**UL24, Tegument protein UL24 in Human cytomegalovirus**

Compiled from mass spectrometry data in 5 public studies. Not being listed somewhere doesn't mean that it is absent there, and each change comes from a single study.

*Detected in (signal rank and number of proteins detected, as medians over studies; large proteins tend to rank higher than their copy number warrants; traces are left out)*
HFFF2 cells (Homo sapiens with Human betaherpesvirus 5) — no. 2100 of 6800 (1 study)
HFFF-TERT fibroblasts (Homo sapiens with Human betaherpesvirus 5) — no. 2700 of 7800 (1 study)

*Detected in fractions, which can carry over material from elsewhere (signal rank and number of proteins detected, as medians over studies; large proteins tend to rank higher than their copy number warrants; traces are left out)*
fibroblasts, virions (human cytomegalovirus with Homo sapiens) — no. 24 of 400 (1 study)
virions (Human betaherpesvirus 5 with Homo sapiens) — no. 130 of 2300 (2 studies, 41 to 220)